ADAM metallopeptidase domain 23 (Adam23) in Rattus norvegicus

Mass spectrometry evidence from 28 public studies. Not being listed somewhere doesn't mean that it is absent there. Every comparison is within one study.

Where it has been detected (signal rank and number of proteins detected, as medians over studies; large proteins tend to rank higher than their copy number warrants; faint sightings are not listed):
  cerebellar white matter  rank 800 of 4900 (1 study)
  spinal dorsal horn  rank 500 of 1700 (1 study)
  frontal cortex  rank 990 of 5800 (2 studies, 840 to 1100)
  medial prefrontal cortex  rank 1000 of 4500 (1 study)
  trigeminal ganglion  rank 1100 of 4800 (1 study)
  brain  rank 1000 of 3600 (4 studies, 830 to 1100)
  spinal cord  rank 1400 of 6700 (2 studies, 780 to 2000)
  medial amygdala  rank 1200 of 4500 (1 study)
  hippocampus  rank 1200 of 4400 (9 studies, middle half 1000 to 1400)
  neurointermediate lobe of pituitary  rank 1500 of 7400 (2 studies, 1400 to 1700)
  cerebellum molecular layer  rank 1400 of 5100 (1 study)
  cerebral cortex  rank 1400 of 3900 (1 study)
  neocortex  rank 1300 of 3300 (1 study)
  nucleus accumbens  rank 2000 of 5900 (2 studies, 1100 to 2900)

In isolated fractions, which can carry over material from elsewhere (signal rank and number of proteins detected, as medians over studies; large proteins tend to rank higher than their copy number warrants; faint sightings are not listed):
  cortical neurons, cell surface  rank 38 of 830 (1 study)
  frontal cortex, synaptosomes  rank 780 of 6700 (1 study)
  hippocampus, synaptoneurosomes  rank 980 of 3800 (1 study)

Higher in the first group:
  cryoapplication spinal cord injury site vs intact (15 h), in spinal cord of adult Sprague-Dawley rats: 1.6× (n=2)

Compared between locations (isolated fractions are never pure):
  synaptic vesicle fraction vs synaptosome fraction, in Rattus norvegicus brain: 2.2× lower (n=3)
  brain vs liver, in Rattus norvegicus: quantified only in brain (n=3)